## TG 22:6_34:4

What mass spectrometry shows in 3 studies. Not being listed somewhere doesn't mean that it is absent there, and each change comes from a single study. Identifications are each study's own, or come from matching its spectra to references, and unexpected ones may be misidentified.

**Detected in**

• liver (Mus musculus) — 1 study
• liver tumor (Mus musculus) — 1 study
• mPDAC1 cells (Mus musculus) — 1 study
• pancreatic cancer cells (Mus musculus) — 1 study

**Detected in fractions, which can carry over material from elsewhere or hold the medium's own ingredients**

• SH-SY5Y cells, endolysosomes (Homo sapiens) — 1 study

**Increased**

• high fat diet vs control diet, both PBS injected [liver of adult male C57BL/6N mice]: 3.8× (n=4)
• alpha-eleostearic acid (50 uM, 24 h) vs vehicle, in RPMI [mouse pancreatic ductal adenocarcinoma mPDAC1 cells cultured in RPMI]: 6.5× (n=3)
• alpha-eleostearic acid (50 uM, 24 h) vs vehicle, in TIFM plus arginine [mouse pancreatic ductal adenocarcinoma mPDAC1 cells cultured in TIFM supplemented with arginine (1.149 mM)]: 7.9× (n=3)
• tung oil-BSA vs fatty acid-free BSA, cells in TIFM [mouse mPDAC1 pancreatic cancer cells cultured in TIFM (tumor interstitial fluid medium)]: 2.4× (n=3)

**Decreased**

• lipid-depleted vs lipid-replete serum, in RPMI [KrasG12D; Trp53-null mouse pancreatic ductal adenocarcinoma cells (mPDAC1) cultured in RPMI-1640]: 13× (n=3)
• lipid-depleted vs lipid-replete serum, in TIFM [KrasG12D; Trp53-null mouse pancreatic ductal adenocarcinoma cells (mPDAC1) cultured in TIFM]: 83× (n=3)
• lipid-depleted vs lipid-replete serum, in TIFM + arginine [KrasG12D; Trp53-null mouse pancreatic ductal adenocarcinoma cells (mPDAC1) cultured in TIFM supplemented with 1.149 mM arginine]: 15× (n=3)